EFNA5 – Ephrin-A5, Homo sapiens

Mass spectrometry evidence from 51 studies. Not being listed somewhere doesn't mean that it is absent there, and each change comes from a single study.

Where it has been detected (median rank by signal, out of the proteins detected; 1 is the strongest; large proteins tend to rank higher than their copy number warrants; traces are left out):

• cerebrospinal fluid — #560 of 1200 (6 studies, 390 to 810)
• aqueous humor — #690 of 1500 (2 studies, 680 to 700)
• 2-cell embryo — #1500 of 6100 (1 study)
• germinal vesicle oocytes — #1500 of 6000 (1 study)
• urine — #1300 of 2400 (2 studies)
• Merkel cell carcinoma xenograft tumor (Homo sapiens with Mus musculus) — #3100 of 11000 (1 study)
• NBL-S cells — #2200 of 3900 (1 study)
• NLF cells — #2200 of 3600 (1 study)
• LNCaP AI cells — #3700 of 6700 (1 study)
• BE(2)-C cells — #4000 of 7400 (1 study)
• LNCaP cells — #4200 of 6300 (3 studies, 2400 to 5500)
• pericytes (Homo sapiens with Human immunodeficiency virus 1 with Severe acute respiratory syndrome coronavirus 2) — #4300 of 6500 (1 study)
• pericytes (Homo sapiens with Severe acute respiratory syndrome coronavirus 2) — #4300 of 6500 (1 study)
• pericytes — #4400 of 6500 (1 study)
• T-REx-293 cells — #5200 of 8900 (1 study)
• Calu-3 cells (Homo sapiens with Severe acute respiratory syndrome coronavirus 2) — #5000 of 7500 (2 studies, 4700 to 5300)
• iPSC-derived cardiomyocytes — #6700 of 11000 (1 study)
• PSN1 cells — #6000 of 8900 (1 study)
• embryoid bodies — #6100 of 9000 (1 study)

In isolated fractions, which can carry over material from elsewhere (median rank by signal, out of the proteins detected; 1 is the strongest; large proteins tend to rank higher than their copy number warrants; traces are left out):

• H1975 cells, culture medium — #190 of 640 (1 study)
• SH-SY5Y cells, plasma membrane — #560 of 4600 (1 study)
• HEK293T cells, culture medium — #410 of 1600 (1 study)
• NLF cells, plasma membrane — #900 of 4300 (1 study)
• MIA PaCa-2 cells, culture medium — #750 of 2500 (1 study)
• NGP cells, plasma membrane — #1200 of 5500 (1 study)
• neuroblastoma xenograft, plasma membrane — #1100 of 4300 (1 study)
• HEK293F cells, nucleus — #1300 of 5100 (1 study)
• NB-EBC1 cells, plasma membrane — #1400 of 5000 (1 study)

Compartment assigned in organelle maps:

• plasma membrane — iNeurons

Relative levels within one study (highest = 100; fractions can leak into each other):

• autonomic ganglia cancer cell lines 100, endometrium cancer cell lines 52, ovary cancer cell lines 49, pancreas cancer cell lines 44, down to haematopoietic and lymphoid cancer cell lines 5
• HCC1187 cells 100, HCC70 cells 65, HCC1954 cells 37, HCC1569 cells 36, down to MCF7 cells 29
• HCC1599 cells 100, HCC2157 cells 69, MDA-MB-468 cells 66, MDA-MB-231 cells 53, down to MDA-MB-453 cells 34
• NCI-H1437 cells culture medium 100, NCI-H1975 cells culture medium 63, NCI-H23 cells culture medium 14
• fractions of neural stem cells: nucleus 100, whole 53, cytosol 49

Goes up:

• embryoid body differentiation vs undifferentiated stem cells — embryoid bodies differentiated from human H9 embryonic stem cells vs human H9 embryonic stem cells — 2-fold (n=3)
• AOX expression in COX6B1 knockout vs COX6B1 knockout — human HEK293 cells — 2.2-fold (n=3)
• ATP5F1B knockout vs wild type — human HEK293 cells — quantified only in ATP5F1B KO (n=3)
• replicative senescent vs proliferative cells — human IMR90 lung fibroblasts — 1.7-fold (n=4)
• day 2 vs day 0 of neuronal differentiation — H9 human embryonic stem cells differentiating into induced neurons by NGN2 induction — 1.6-fold (n=2)
• day 4 vs day 0 of neuronal differentiation — H9 human embryonic stem cells differentiating into induced neurons by NGN2 induction — 3.7-fold (n=2)
• day 6 vs day 0 of neuronal differentiation — H9 human embryonic stem cells differentiating into induced neurons by NGN2 induction — 4.5-fold (n=2)
• day 8 vs day 0 of neuronal differentiation — H9 human embryonic stem cells differentiating into induced neurons by NGN2 induction — 11-fold (n=2); this study has 2 more such comparisons
• day 7 of neuronal induction vs undifferentiated iPSCs — human iPSC-derived cells carrying doxycycline-inducible NGN2, cultured feeder-free — 2.6-fold (n=3)
• day 14 of neuronal induction vs undifferentiated iPSCs — human iPSC-derived cells carrying doxycycline-inducible NGN2, cultured feeder-free — 4.6-fold (n=3)
• day 60 vs day 5 of maturation, cTnC D65A mutant — human iPSC-derived cardiomyocytes — quantified only in D65A day 60 flat (n=3)
• day 4 of differentiation vs day 0 iPSCs — human Ff-I01 iPSCs differentiated into hepatocyte-like cells in 2D culture — 2.6-fold (n=2)
• day 7 of differentiation vs day 0 iPSCs — human Ff-I01 iPSCs differentiated into hepatocyte-like cells in 2D culture — 3.1-fold (n=3)
• day 9 of differentiation vs day 0 iPSCs — human Ff-I01 iPSCs differentiated into hepatocyte-like cells in 2D culture — 4.3-fold (n=3)
• day 11 of differentiation vs day 0 iPSCs — human Ff-I01 iPSCs differentiated into hepatocyte-like cells in 2D culture — 3.7-fold (n=3); this study has 3 more such comparisons
• 10 nM R1881 vs ethanol vehicle — human LNCaP cells grown in charcoal-stripped serum medium — 1.6-fold (n=3)

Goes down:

• subarachnoid hemorrhage vs control — cerebrospinal fluid from human patients — 1.9-fold (n=4)
• CC-885 (1 µM, 24 h) vs DMSO — human HEK293 cells — 1.4-fold (n=3)
• hypoxia (1% O2, 1 week) vs normoxia (21% O2) — human HEK293 wild-type cells — 3.3-fold (n=3)
• iPSC 201B7 vs parental dermal fibroblasts — human induced pluripotent stem cells 201B7 vs human dermal fibroblasts HDF1388 in culture — quantified only in Fibroblasts (n=3)
• compound T (48 h) vs DMSO — human LNCaP cells — 1.8-fold (n=3)
• palbociclib (7 days) vs DMSO — serum-free culture medium of human MDA-MB-231 breast cancer cells — 1.6-fold (n=3)
• TGFb1 (20 ng/ml, 5 h) vs untreated, both with SETDB1 knockdown — conditioned medium of immortalized Duchenne muscular dystrophy human myotubes — 4.6-fold (n=3)
• IFN-γ (48 h) vs no IFN-γ, both with negative control siRNA — human NCI-H1944 lung adenocarcinoma cells — 1.5-fold (n=3)
• RMC-7977 (168 h) vs DMSO — human PANC-1 pancreatic cancer cells — 1.8-fold (n=3)

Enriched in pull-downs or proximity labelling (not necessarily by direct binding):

• anti-PD-L1 proximity biotinylation pull-down vs IgG1 isotype control — streptavidin pull-downs of surface proximity-biotinylated proteins from human BLM melanoma cells — 4.3-fold (n=3)

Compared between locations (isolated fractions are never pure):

• extracellular vesicles vs input CSF — Homo sapiens cerebrospinal fluid — 11-fold lower (n=2, technical repeats)
• nuclear fraction vs cytoplasmic fraction — Homo sapiens HEK293F cells — quantified only in nucleus input (n=4)
• nucleus vs cytosol — human neural stem cells — 1.8-fold higher (n=4)